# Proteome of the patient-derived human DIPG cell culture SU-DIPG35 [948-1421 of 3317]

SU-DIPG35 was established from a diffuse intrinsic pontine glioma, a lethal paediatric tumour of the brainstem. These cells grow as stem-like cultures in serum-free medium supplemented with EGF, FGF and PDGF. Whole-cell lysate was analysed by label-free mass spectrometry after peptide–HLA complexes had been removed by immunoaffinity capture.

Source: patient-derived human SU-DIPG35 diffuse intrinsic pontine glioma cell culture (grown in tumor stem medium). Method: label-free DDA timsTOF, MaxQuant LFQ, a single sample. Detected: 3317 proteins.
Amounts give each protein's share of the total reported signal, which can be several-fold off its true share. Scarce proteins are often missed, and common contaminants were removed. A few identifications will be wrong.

ADH5: 0.018%; SEPTIN9: 0.018%; MRPL47: 0.018%; ATP5MK: 0.018%; FHL1: 0.018%; NSUN2: 0.018%; EDC4: 0.018%; YWHAQ: 0.018%; MYBBP1A: 0.018%; EIF2S3/EIF2S3B: 0.018%; ACOX1: 0.018%; GSTO1: 0.018%.
NENF: 0.018%; PGLS: 0.018%; FKBP2: 0.018%; UBE2D3/UBE2D2: 0.018%; ATP6V0C: 0.018%; ABCB6: 0.018%; MRPL15: 0.018%; ATP6V1B2: 0.018%; PSMD6: 0.018%; UBE2I: 0.018%; SUN2: 0.018%; LSM2: 0.018%.
VPS35: 0.018%; ISOC2: 0.018%; MESD: 0.018%; PYCR1: 0.018%; COPS4: 0.018%; SNRNP40: 0.018%; KARS1: 0.018%; SARS1: 0.018%; BLMH: 0.018%; MARS1: 0.018%; PSMA5: 0.018%; NIP7: 0.018%.
POFUT1: 0.018%; UQCR10: 0.018%; DCXR: 0.018%; EZR: 0.018%; G3BP2: 0.017%; PSMA3: 0.017%; SPTBN1: 0.017%; ERGIC1: 0.017%; SELENOH: 0.017%; ERP44: 0.017%; CFL2: 0.017%; PGM1: 0.017%.
IDUA: 0.017%; RPL7L1: 0.017%; PSMD14: 0.017%; PSMD8: 0.017%; CYB5B: 0.017%; MTX1: 0.017%; KIF5B: 0.017%; SRSF4: 0.017%; LUC7L2: 0.017%; TTYH1: 0.017%; EIF3B: 0.017%; SNRPC: 0.017%.
CALM1: 0.017%; SH3BGRL: 0.017%; UBQLN2: 0.017%; TCEA1: 0.017%; GMPS: 0.017%; SACM1L: 0.017%; UBFD1: 0.017%; PCYOX1L: 0.017%; ARPC2: 0.017%; GALNT2: 0.017%; SMU1: 0.017%; XPO1: 0.017%.
RAB18: 0.017%; TUBG1/TUBG2: 0.017%; ENO2: 0.017%; STUB1: 0.017%; SNRNP70: 0.017%; ENAH: 0.017%; DHX30: 0.017%; CMPK1: 0.017%; EIF2AK2: 0.017%; MCTS1: 0.017%; NOP58: 0.017%; PRPF6: 0.017%.
SRM: 0.017%; GNL1: 0.017%; MACROH2A2: 0.017%; MRPS30: 0.017%; MAT2A: 0.016%; TPR: 0.016%; NFIA: 0.016%; MAGOHB/MAGOH: 0.016%; POR: 0.016%; NDUFA6: 0.016%; ELOC: 0.016%; MCM2: 0.016%.
PHPT1: 0.016%; PUF60: 0.016%; COPB2: 0.016%; PRKCA: 0.016%; NOLC1: 0.016%; HMGCS1: 0.016%; KLC1: 0.016%; MPST: 0.016%; TMEM63A: 0.016%; PSMB5: 0.016%; ARPP19: 0.016%; MRPS7: 0.016%.
CAPNS1: 0.016%; RBM4: 0.016%; ALDH1B1: 0.016%; DCTD: 0.016%; PSMD4: 0.016%; PABPN1: 0.016%; ACOT9: 0.016%; NUP133: 0.016%; LETM1: 0.016%; COPS3: 0.016%; TALDO1: 0.016%; CNN3: 0.016%.
CTBP1: 0.016%; PRPS1: 0.016%; ADRM1: 0.016%; NDUFA5: 0.016%; LAMTOR5: 0.016%; TMED2: 0.016%; NCKAP1: 0.016%; LMAN2: 0.016%; TOR1AIP1: 0.016%; API5: 0.016%; PSMA4: 0.016%; DDB1: 0.016%.
ACIN1: 0.016%; SRPRA: 0.016%; PFKL: 0.016%; PPP2R2A: 0.016%; TOP2A: 0.015%; MRPL11: 0.015%; FAF2: 0.015%; MSI1: 0.015%; SRSF5: 0.015%; MMGT1: 0.015%; PFDN1: 0.015%; CISD2: 0.015%.
ACTL6A: 0.015%; DDX24: 0.015%; SAFB2: 0.015%; DAP3: 0.015%; MCM3: 0.015%; GLOD4: 0.015%; EIF3L: 0.015%; ATXN10: 0.015%; NUCB1: 0.015%; AP3B1: 0.015%; TMT1A: 0.015%; ABAT: 0.015%.
TOLLIP: 0.015%; TBL2: 0.015%; POGLUT3: 0.015%; GSR: 0.015%; TPD52L2: 0.015%; EIF5B: 0.015%; DYNLT1: 0.015%; TMED4: 0.015%; PRPF31: 0.015%; TXNRD1: 0.015%; ABHD10: 0.015%; PRPF40A: 0.015%.
MTPN: 0.015%; AGPAT1: 0.015%; LLGL1: 0.015%; RNH1: 0.015%; ACOT1: 0.015%; PSMD13: 0.015%; ADSL: 0.015%; XRN2: 0.015%; PRMT5: 0.015%; CKAP5: 0.015%; PMPCA: 0.015%; SGTA: 0.015%.
ATL3: 0.015%; WDR18: 0.015%; EIF2B4: 0.015%; FARSA: 0.015%; SCRIB: 0.015%; HCFC1: 0.015%; TOM1: 0.015%; CYB5R1: 0.015%; SPCS1: 0.015%; CRIP2: 0.015%; GNAS: 0.014%; PICALM: 0.014%.
SFXN3: 0.014%; TARS1: 0.014%; PGAM5: 0.014%; COPS2: 0.014%; UBE2M: 0.014%; RPA1: 0.014%; OGDH: 0.014%; CD81: 0.014%; RDX: 0.014%; DNAJB1: 0.014%; LDHA: 0.014%; TCOF1: 0.014%.
CTNND1: 0.014%; TCEAL6: 0.014%; MEPCE: 0.014%; PSPC1: 0.014%; MRPS27: 0.014%; TXNDC17: 0.014%; EIF5: 0.014%; TBCB: 0.014%; SLC25A12: 0.014%; MAP4: 0.014%; CSTF2: 0.014%; UFL1: 0.014%.
FAM98B: 0.014%; RBM8A: 0.014%; NUP214: 0.014%; REEP5: 0.014%; VPS4B: 0.014%; GADD45GIP1: 0.014%; PTCD3: 0.014%; RAP2A: 0.014%; MACROD1: 0.014%; PTRH2: 0.014%; EIF2S2: 0.014%; CTNNBL1: 0.014%.
EIF2A: 0.014%; DDX42: 0.014%; FAM120C: 0.014%; MTDH: 0.014%; SRRM1: 0.014%; COQ9: 0.014%; MRPS22: 0.014%; SRP54: 0.014%; PC: 0.014%; POGZ: 0.014%; RRAGA/RRAGB: 0.014%; LAMB1: 0.014%.
MTA1: 0.014%; HMOX2: 0.014%; NCBP1: 0.014%; TRIM25: 0.014%; NDUFS7: 0.014%; RDH11: 0.014%; MRPL38: 0.014%; ZMPSTE24: 0.014%; NOP2: 0.014%; UFD1: 0.014%; CARHSP1: 0.014%; CLN5: 0.014%.
RAB5B: 0.014%; CDS2: 0.014%; PTDSS1: 0.014%; EIF4A2: 0.014%; DRG1: 0.014%; STT3A: 0.014%; EIF3G: 0.014%; GLG1: 0.014%; ZNF512: 0.014%; MRPL13: 0.014%; TIAL1: 0.013%; COPZ1: 0.013%.
PURA: 0.013%; AK4: 0.013%; NDUFS5: 0.013%; TEX10: 0.013%; RAD21: 0.013%; NDUFB8: 0.013%; SPPL2A: 0.013%; GM2A: 0.013%; MRPL4: 0.013%; GFM1: 0.013%; EPB41L2: 0.013%; PABPC4: 0.013%.
TMX2: 0.013%; BTF3L4: 0.013%; FLNB: 0.013%; PRMT1: 0.013%; CLPP: 0.013%; CBR1: 0.013%; WBP11: 0.013%; SORD: 0.013%; LRPAP1: 0.013%; POGLUT1: 0.013%; CPSF6: 0.013%; FKBP1A: 0.013%.
SLC1A5: 0.013%; HLA-C: 0.013%; RABL6: 0.013%; SEC13: 0.013%; AGPAT5: 0.013%; GRHPR: 0.013%; AHSA1: 0.013%; DCTN2: 0.013%; NDUFB6: 0.013%; FAM3C: 0.013%; UROD: 0.013%; GID8: 0.013%.
ARID1A: 0.013%; BROX: 0.013%; DERL1: 0.013%; TMEM256: 0.013%; ROBO1: 0.013%; EIF3C/EIF3CL: 0.013%; CLTA: 0.013%; DNPH1: 0.013%; PBXIP1: 0.013%; RASA4/RASA4B: 0.013%; LUC7L: 0.013%; TSFM: 0.013%.
UFSP2: 0.013%; AP1M1: 0.013%; CORO1B: 0.013%; PTGES2: 0.013%; DCAKD: 0.013%; SRP19: 0.013%; NCALD: 0.013%; GUK1: 0.013%; APOE: 0.013%; UBXN4: 0.013%; CLNS1A: 0.013%; CYRIB: 0.013%.
SLC2A1: 0.013%; MCM6: 0.013%; ITGAV: 0.013%; GRSF1: 0.013%; TCEAL4/TCEAL2: 0.013%; COLGALT1: 0.012%; FIP1L1: 0.012%; MRPS34: 0.012%; TUBB4A: 0.012%; WDR36: 0.012%; MICOS10: 0.012%; BCKDHA: 0.012%.
SMN1: 0.012%; STRAP: 0.012%; ARMCX3: 0.012%; SPAG9: 0.012%; NSDHL: 0.012%; DNASE2: 0.012%; GATM: 0.012%; ZNF22: 0.012%; RNF2: 0.012%; RBM12B: 0.012%; GCA: 0.012%; TIMM50: 0.012%.
CDK5: 0.012%; SPCS2: 0.012%; COX20: 0.012%; CHTOP: 0.012%; GSTM2: 0.012%; SRP68: 0.012%; PELP1: 0.012%; BUB3: 0.012%; NDUFB3: 0.012%; SMS: 0.012%; CAPZA2: 0.012%; PRKAR2A: 0.012%.
OSBPL8: 0.012%; ARSA: 0.012%; NFIX: 0.012%; GSTZ1: 0.012%; SAE1: 0.012%; ATP6V1G2: 0.012%; CTTN: 0.012%; ACADM: 0.012%; PPOX: 0.012%; SQSTM1: 0.012%; SCFD1: 0.012%; NOL7: 0.012%.
NAT10: 0.012%; SNX1: 0.012%; IPO4: 0.012%; PAM16: 0.012%; UBA2: 0.012%; KIF21A: 0.012%; CMAS: 0.012%; ACAA1: 0.012%; NFS1: 0.012%; MRPL39: 0.012%; CYP51A1: 0.012%; EIF3H: 0.012%.
RBBP7: 0.012%; CA2: 0.012%; CHCHD3: 0.012%; ATP1A2: 0.012%; MINPP1: 0.012%; ACOT13: 0.012%; ALDH18A1: 0.012%; SMARCC2: 0.012%; GLDC: 0.012%; TIMM44: 0.012%; SNX3: 0.012%; TM9SF3: 0.012%.
RAE1: 0.012%; WASHC4: 0.012%; NUP35: 0.012%; ATP1B3: 0.012%; FAM169A: 0.012%; HSPA13: 0.012%; PPAN: 0.012%; AKR1B1: 0.012%; PPP2R5C: 0.012%; PPIF: 0.012%; FXR1: 0.012%; NAA15: 0.012%.
SRP72: 0.012%; MSMO1: 0.012%; SUGP2: 0.012%; IAH1: 0.011%; TMEM126A: 0.011%; NHP2: 0.011%; RAP2C: 0.011%; MRPS35: 0.011%; DNAJC11: 0.011%; BCHE: 0.011%; RAB21: 0.011%; HLA-B: 0.011%.
PDP1: 0.011%; MT-ND5: 0.011%; KPNA2: 0.011%; GSTK1: 0.011%; SUMO1: 0.011%; PTPRZ1: 0.011%; COPS8: 0.011%; PNPT1: 0.011%; CYFIP2: 0.011%; M6PR: 0.011%; TNR: 0.011%; SNRPB2: 0.011%.
AASS: 0.011%; KDM1A: 0.011%; CPNE2: 0.011%; ABCE1: 0.011%; BTBD17: 0.011%; GLYR1: 0.011%; MRPL28: 0.011%; IK: 0.011%; ARL8B: 0.011%; TPPP3: 0.011%; EIF3E: 0.011%; PFAS: 0.011%.
AK1: 0.011%; NAA10: 0.011%; TMEM201: 0.011%; DNM3: 0.011%; EIF6: 0.011%; FERMT2: 0.011%; KGD4: 0.011%; IPO9: 0.011%; ABHD12: 0.011%; SLC44A1: 0.011%; YKT6: 0.011%; SF3A2: 0.011%.
RPRD1B: 0.011%; ABHD16A: 0.011%; LIN7A: 0.011%; LRP1: 0.011%; PSAP: 0.011%; TIPRL: 0.011%; CCDC124: 0.011%; EBNA1BP2: 0.011%; TXN2: 0.011%; PRPS2: 0.011%; ACO1: 0.011%; IGFBP2: 0.011%.
TMEM68: 0.011%; SELENOF: 0.011%; ARHGEF2: 0.011%; STAT1: 0.011%; PIN1: 0.011%; PRPSAP2: 0.011%.